Title: Trip12 E3 ubiquitin-protein ligase in Cricetulus griseus

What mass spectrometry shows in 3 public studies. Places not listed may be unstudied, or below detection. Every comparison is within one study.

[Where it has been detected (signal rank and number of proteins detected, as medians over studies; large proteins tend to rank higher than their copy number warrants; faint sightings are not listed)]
CHO-K1GS cells | rank 740 of 4700 (1 study)
CHO-K1 cells | rank 1500 of 4400 (3 studies, 700 to 1900)

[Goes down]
non-antibody-producing CHO-K1GS cells grown in shake-flask culture; stationary phase (168 h) vs exponential growth phase (96 h): 1.7x (n=4)